## Adenine nucleotide alpha hydrolases-like superfamily protein (At5g14680), Arabidopsis thaliana

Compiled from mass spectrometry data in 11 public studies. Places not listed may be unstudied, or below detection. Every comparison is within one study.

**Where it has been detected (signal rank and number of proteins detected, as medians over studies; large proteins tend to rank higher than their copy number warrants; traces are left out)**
- cultured cells [#2000 of 3500 (1 study)]
- leaf [#1900 of 2800 (1 study)]
- whole plant [#3400 of 7700 (2 studies, 2000 to 4800)]
- root [#3500 of 7300 (2 studies, 3300 to 3600)]
- cell suspension culture [#2800 of 4800 (1 study)]
- seedling [#3400 of 6100 (3 studies, 2700 to 4600)]
- seed [#4600 of 7800 (1 study)]

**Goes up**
- Arabidopsis thaliana plants | carbon starvation vs control with carbon, in atg5 knockout | 1.5-fold (n=4)
- Arabidopsis thaliana plants | carbon starvation vs control with carbon, in atg7 knockout | 1.7-fold (n=4)
- Arabidopsis thaliana plants | nitrogen starvation vs control with nitrogen, in atg8 nine-gene mutant | 1.6-fold (n=4)

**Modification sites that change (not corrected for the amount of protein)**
- K94 ubiquitination (K-ε-GG) (AT5G14680): 10-day-old Arabidopsis thaliana seedlings | dexamethasone (10 µM, 6 h, VND7 induction) vs mock, in VND7-VP16-GR line | 2.1-fold lower (n=4)